# HBZ Hemoglobin subunit zeta in Homo sapiens

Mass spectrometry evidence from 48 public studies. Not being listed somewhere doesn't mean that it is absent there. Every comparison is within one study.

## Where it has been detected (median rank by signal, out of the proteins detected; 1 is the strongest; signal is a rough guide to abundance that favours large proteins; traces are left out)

frontal lobe; #44 of 3000 (1 study)
leukemic stem/progenitor cells; #140 of 7800 (1 study)
parietal cortex; #100 of 3700 (1 study)
appendix; #85 of 2000 (1 study)
temporal lobe; #130 of 3800 (1 study)
cerebellar cortex; #96 of 790 (1 study)
placenta; #140 of 1500 (2 studies, 11 to 260)
placental villi; #200 of 3200 (1 study)
head and neck squamous cell carcinoma tumor; #420 of 9200 (1 study)
placental villi (Homo sapiens with Zika virus); #250 of 3200 (1 study)
cerebellar white matter; #220 of 890 (1 study)
reticulocytes; #300 of 1200 (1 study)
red blood cells; #260 of 760 (5 studies, 95 to 420)
blood; #310 of 950 (3 studies, 240 to 950)
intervertebral disc; #380 of 1400 (1 study)
infected red blood cells (Plasmodium falciparum with Homo sapiens); #520 of 1900 (1 study)
acute myeloid leukemia cells; #790 of 4300 (1 study)
Ewing sarcoma xenograft tumors (Homo sapiens with Mus musculus); #900 of 5600 (1 study)
spinal cord; #370 of 820 (1 study)
chorionic villi; #520 of 1500 (1 study)
dorsal subventricular zone; #410 of 770 (1 study)
surgical drain fluid; #700 of 1700 (1 study)
skull bone marrow; #1200 of 4300 (1 study)
bile; #850 of 2000 (2 studies, 770 to 940)
intervertebral disc (Homo sapiens with Mycobacterium tuberculosis); #770 of 1400 (1 study)
subcutaneous adipose tissue; #1400 of 4800 (2 studies, 930 to 1900)
bone marrow reticulocytes; #930 of 1700 (1 study)
pelvis bone marrow; #1700 of 5500 (1 study)
vertebra bone marrow; #1900 of 5400 (1 study)
spleen; #1500 of 3200 (1 study)
teratoma; #1600 of 3400 (1 study)
skull; #1900 of 5100 (1 study)
pelvis; #2100 of 5400 (1 study)
ventricular zone; #1600 of 2600 (1 study)
sperm; #2400 of 5400 (2 studies, 1000 to 3700)
thrombus; #1600 of 2300 (1 study)
vertebra; #2600 of 5700 (1 study)
thoracic aorta; #2900 of 6800 (1 study)
colon mucosa; #2400 of 4900 (1 study)
liver; #3000 of 6300 (2 studies, 560 to 5400)
carotid atherosclerotic plaque; #2800 of 4400 (1 study)
breast; #3400 of 6600 (2 studies)
soleus muscle; #3300 of 5800 (1 study)
pleura; #3700 of 5500 (1 study)

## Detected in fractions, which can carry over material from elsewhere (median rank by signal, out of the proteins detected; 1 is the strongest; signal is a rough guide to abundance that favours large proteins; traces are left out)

placenta, culture medium; #16 of 360 (1 study)
amniotic fluid, extracellular vesicles; #540 of 3400 (2 studies, 480 to 600)

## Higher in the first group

2 days after wounding vs 1 day after wounding — full-thickness skin biopsies from leg wounds of healthy older adults — 2.5× (n=14)
7 days after wounding vs 1 day after wounding — full-thickness skin biopsies from leg wounds of healthy older adults — 1.5× (n=14)
reconditioning with whole blood vs decellularized — tissue-engineered human veins — 4.8× (n=15)

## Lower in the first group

adrenocortical tumour vs normal adrenal tissue — adrenal gland tissue from children — 3.6× (n=32)
term vs second trimester gestation — extracellular vesicles isolated from human amniotic fluid — 15× (n=6)
hepatocellular carcinoma tumor vs adjacent non-tumor tissue — liver tissue from patients with hepatocellular carcinoma — 3.8× (n=124)

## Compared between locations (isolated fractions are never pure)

skull vs vertebra — Homo sapiens — 1.7× higher (n=15)